**Proteome of the human LOUCY T-ALL cell line (rows 1–202 of 3647)**

LOUCY is a human T-ALL cell line with an immature, early T-cell precursor (ETP)-like phenotype. It was grown in serum-containing suspension culture, and its whole-cell lysate was analysed by single-shot label-free LC-MS/MS after tryptic digestion.

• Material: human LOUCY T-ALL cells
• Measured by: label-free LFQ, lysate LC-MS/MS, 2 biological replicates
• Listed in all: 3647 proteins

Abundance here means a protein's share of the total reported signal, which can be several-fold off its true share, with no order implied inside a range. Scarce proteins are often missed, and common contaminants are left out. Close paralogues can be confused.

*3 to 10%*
ACTG1 (Actin, cytoplasmic 2).

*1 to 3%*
ENO1 (Alpha-enolase); GAPDH/GAPDHS (Glyceraldehyde-3-phosphate dehydrogenase); H2AC14/H2AC12/H2AJ/… (Histone H2A type 1-J); H2BC5 (Histone H2B type 1-D); H4C1 (Histone H4); HSP90AA1/HSP90AA5P/HSP90AA2P (Heat shock protein HSP 90-alpha); HSPA8/HSPA2 (Heat shock cognate 71 kDa protein); PPIA/PPIAL4F/PPIAL4C/… (Peptidyl-prolyl cis-trans isomerase A); TUBA1B/TUBA4B (Tubulin alpha-1B chain); TUBB4B (Tubulin beta-4B chain).

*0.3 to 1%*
ACTN4/ACTN3 (Alpha-actinin-4); ALDOA/ALDOB (Fructose-bisphosphate aldolase A); ANXA6 (Annexin A6); ARHGDIB (Rho GDP-dissociation inhibitor 2); CALM3/CALM2/CALM1/… (Calmodulin-3); CFL1 (Cofilin-1); CSE1L (Exportin-2); EEF1A1/EEF1A1P5 (Elongation factor 1-alpha 1); EEF2 (Elongation factor 2); FLNA (Filamin-A); GSTP1 (Glutathione S-transferase P); H1-2 (Histone H1.2); H3C1/H3-4/H3-5 (Histone H3.1); HMGB1/HMGB1P1 (High mobility group protein B1); HNRNPA1/HNRNPA1L2 (Heterogeneous nuclear ribonucleoprotein A1); HNRNPA2B1 (Heterogeneous nuclear ribonucleoproteins A2/B1); HNRNPK (Heterogeneous nuclear ribonucleoprotein K); HNRNPU (Heterogeneous nuclear ribonucleoprotein U); HSP90AB1/HSP90AB3P (Heat shock protein HSP 90-beta); HSPD1 (60 kDa heat shock protein, mitochondrial); LCP1 (Plastin-2); LDHA/LDHAL6A/LDHC (L-lactate dehydrogenase A chain); LDHB (L-lactate dehydrogenase B chain); LGALS1 (Galectin-1); MSN (Moesin); MYH9/ACIN1/MYH7/… (Myosin-9).
NCL (Nucleolin); NME2/NME2P1 (Nucleoside diphosphate kinase B); PFN1 (Profilin-1); PGK1/PGK2 (Phosphoglycerate kinase 1); PKM/PKLR (Pyruvate kinase PKM); PRDX1 (Peroxiredoxin-1); TFRC (Transferrin receptor protein 1); TMSB4X (Thymosin beta-4); TPI1 (Triosephosphate isomerase); TPM3 (Tropomyosin alpha-3 chain); TUBB/TUBB8B (Tubulin beta chain); YWHAE (14-3-3 protein epsilon).

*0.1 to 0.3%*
ACLY (ATP-citrate synthase); ACTR2 (Actin-related protein 2); ACTR3/ACTR3B/ACTR3C (Actin-related protein 3); AKR1B1/AKR1B15 (Aldo-keto reductase family 1 member B1); ANP32A/ANP32D/ANP32CP (Acidic leucine-rich nuclear phosphoprotein 32 family member A); ATIC (Bifunctional purine biosynthesis protein ATIC); ATP5F1B (ATP synthase F(1) complex subunit beta, mitochondrial); CALR (Calreticulin); CAPZA1 (F-actin-capping protein subunit alpha-1); CAPZB (F-actin-capping protein subunit beta); CAT (Catalase); CCT2 (T-complex protein 1 subunit beta); CCT3 (T-complex protein 1 subunit gamma); CCT8 (T-complex protein 1 subunit theta); CLIC1 (Chloride intracellular channel protein 1); CLTC (Clathrin heavy chain 1); CORO1A (Coronin-1A); DDX17 (Probable ATP-dependent RNA helicase DDX17); DDX39B (Spliceosome RNA helicase DDX39B); DHX9 (ATP-dependent RNA helicase A); DPYSL2 (Dihydropyrimidinase-related protein 2); DYNC1H1 (Cytoplasmic dynein 1 heavy chain 1); EEF1D (Elongation factor 1-delta); EEF1G (Elongation factor 1-gamma); EIF4A1 (Eukaryotic initiation factor 4A-I); EIF5A/EIF5AL1/EIF5A2 (Eukaryotic translation initiation factor 5A-1); ELAVL1/ELAVL2/ELAVL4 (ELAV-like protein 1); FABP5/FABP5P3 (Fatty acid-binding protein 5).
FASN (Fatty acid synthase); FKBP4 (Peptidyl-prolyl cis-trans isomerase FKBP4); FSCN1 (Fascin); GANAB (Neutral alpha-glucosidase AB); GDI2 (Rab GDP dissociation inhibitor beta); GLUD1/GLUD2 (Glutamate dehydrogenase 1, mitochondrial); GNB1/GNB3 (Guanine nucleotide-binding protein G(I)/G(S)/G(T) subunit beta-1); GOT2 (Aspartate aminotransferase, mitochondrial); GPI (Glucose-6-phosphate isomerase); H1-5 (Histone H1.5); H2BC21/H2BC11/H2BC3/… (Histone H2B type 2-E); HNRNPA0 (Heterogeneous nuclear ribonucleoprotein A0); HNRNPA3 (Heterogeneous nuclear ribonucleoprotein A3); HNRNPC (Heterogeneous nuclear ribonucleoproteins C1/C2); HNRNPD (Heterogeneous nuclear ribonucleoprotein D0); HNRNPF (Heterogeneous nuclear ribonucleoprotein F); HNRNPH1 (Heterogeneous nuclear ribonucleoprotein H); HNRNPL (Heterogeneous nuclear ribonucleoprotein L); HNRNPM (Heterogeneous nuclear ribonucleoprotein M); HSP90B1/HSP90B2P (Endoplasmin); HSPA5 (Endoplasmic reticulum chaperone BiP); HSPA9 (Stress-70 protein, mitochondrial); HSPB1 (Heat shock protein beta-1); HSPE1 (10 kDa heat shock protein, mitochondrial); IDH2 (Isocitrate dehydrogenase [NADP], mitochondrial); ILF3 (Interleukin enhancer-binding factor 3); IPO5 (Importin-5); KHSRP (Far upstream element-binding protein 2).
LMNB1 (Lamin-B1); LRPPRC (Leucine-rich PPR motif-containing protein, mitochondrial); MACROH2A1 (Core histone macro-H2A.1); MATR3 (Matrin-3); MCM2 (DNA replication licensing factor MCM2); MCM3 (DNA replication licensing factor MCM3); MCM4/MCM8 (DNA replication licensing factor MCM4); MCM6 (DNA replication licensing factor MCM6); MCM7 (DNA replication licensing factor MCM7); MDH1 (Malate dehydrogenase, cytoplasmic); MDH2 (Malate dehydrogenase, mitochondrial); MIF (Macrophage migration inhibitory factor); MTHFD1 (C-1-tetrahydrofolate synthase, cytoplasmic); MYH10 (Myosin-10); MYL12A/MYL12B/MYL9 (Myosin regulatory light chain 12A); MYL6 (Myosin light polypeptide 6); MYO1G (Unconventional myosin-Ig); NAP1L1 (Nucleosome assembly protein 1-like 1); NONO (Non-POU domain-containing octamer-binding protein); NPM1 (Nucleophosmin); PA2G4 (Proliferation-associated protein 2G4); PABPC1/PABPC3/PABPC1L (Polyadenylate-binding protein 1); PAICS (Bifunctional phosphoribosylaminoimidazole carboxylase/phosphoribosylaminoimidazole succinocarboxamide synthetase); PARK7 (Parkinson disease protein 7); PARP1 (Poly [ADP-ribose] polymerase 1); PCBP1/PCBP4 (Poly(rC)-binding protein 1); PCBP2 (Poly(rC)-binding protein 2); PCNA (Proliferating cell nuclear antigen).
PDIA3 (Protein disulfide-isomerase A3); PEBP1 (Phosphatidylethanolamine-binding protein 1); PGAM1/PGAM2/PGAM4 (Phosphoglycerate mutase 1); PGD (6-phosphogluconate dehydrogenase, decarboxylating); PHGDH (D-3-phosphoglycerate dehydrogenase); PPA1 (Inorganic pyrophosphatase); PRDX6 (Peroxiredoxin-6); PRKDC (DNA-dependent protein kinase catalytic subunit); PRPF19 (Pre-mRNA-processing factor 19); PTBP1 (Polypyrimidine tract-binding protein 1); PTMA (Prothymosin alpha); PTPRC (Receptor-type tyrosine-protein phosphatase C); RAC1 (Ras-related C3 botulinum toxin substrate 1); RACK1 (Small ribosomal subunit protein RACK1); RAN (GTP-binding nuclear protein Ran); RCC2 (Protein RCC2); RPL4 (Large ribosomal subunit protein uL4); RPL6 (Large ribosomal subunit protein eL6); RPLP0/RPLP0P6 (Large ribosomal subunit protein uL10); RPLP2/RPLP1 (Large ribosomal subunit protein P2); RPS12 (Small ribosomal subunit protein eS12); RPS3 (Small ribosomal subunit protein uS3); RPS3A (Small ribosomal subunit protein eS1); RPS8 (Small ribosomal subunit protein eS8); RPSA (Small ribosomal subunit protein uS2); S100A4 (Protein S100-A4); SFPQ (Splicing factor, proline- and glutamine-rich); SHMT2 (Serine hydroxymethyltransferase, mitochondrial).
SLC25A5/SLC25A31 (ADP/ATP translocase 2); SPTAN1 (Spectrin alpha chain, non-erythrocytic 1); SPTBN1 (Spectrin beta chain, non-erythrocytic 1); ST13/ST13P4/ST13P5 (Hsc70-interacting protein); STIP1 (Stress-induced-phosphoprotein 1); STMN1 (Stathmin); SYNCRIP (Heterogeneous nuclear ribonucleoprotein Q); SYNE1 (Nesprin-1); TAGLN2/TAGLN3 (Transgelin-2); TKT (Transketolase); TLN1 (Talin-1); TMPO (Lamina-associated polypeptide 2, isoform alpha); TPM4 (Tropomyosin alpha-4 chain); TRIM28 (Transcription intermediary factor 1-beta); TUBB2A (Tubulin beta-2A chain); TUBB8 (Tubulin beta-8 chain); UBA1 (Ubiquitin-like modifier-activating enzyme 1); VCP (Transitional endoplasmic reticulum ATPase); VIM/DES/PRPH/… (Vimentin); WDR1 (WD repeat-containing protein 1); XRCC5 (X-ray repair cross-complementing protein 5); XRCC6 (X-ray repair cross-complementing protein 6); YBX1 (Y-box-binding protein 1); YWHAQ (14-3-3 protein theta); YWHAZ (14-3-3 protein zeta/delta).

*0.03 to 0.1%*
CAP1/CAP2 (Adenylyl cyclase-associated protein 1); CCT4 (T-complex protein 1 subunit delta); CCT5 (T-complex protein 1 subunit epsilon); CCT7 (T-complex protein 1 subunit eta); DARS1 (Aspartate--tRNA ligase, cytoplasmic); DDX5 (Probable ATP-dependent RNA helicase DDX5); EPRS1 (Bifunctional glutamate/proline--tRNA ligase); MCM5 (DNA replication licensing factor MCM5); RPL12 (Large ribosomal subunit protein uL11); RPL3/RPL3L (Large ribosomal subunit protein uL3); RPL5 (Large ribosomal subunit protein uL18); SOD1 (Superoxide dismutase [Cu-Zn]); SRSF3 (Serine/arginine-rich splicing factor 3); TPP2 (Tripeptidyl-peptidase 2); VCL (Vinculin); YWHAB (14-3-3 protein beta/alpha).

Besides housekeeping proteins, the haematopoietic Rho GDP-dissociation inhibitor ARHGDIB and plastin-2 are prominent. Galectin-1 and annexin A6 also rank high.